**HABP4, Hyaluronan binding protein 4 in Sus scrofa**

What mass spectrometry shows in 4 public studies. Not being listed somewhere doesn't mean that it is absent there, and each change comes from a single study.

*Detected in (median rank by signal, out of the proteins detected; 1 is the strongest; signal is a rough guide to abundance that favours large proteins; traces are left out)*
cerebral cortex; no. 2500 of 4600 (1 study)
left ventricle; no. 3300 of 5000 (1 study)
right atrium; no. 3500 of 5200 (1 study)
pancreas; no. 4600 of 6900 (1 study)
pancreatic ductal organoids; no. 5100 of 8300 (1 study)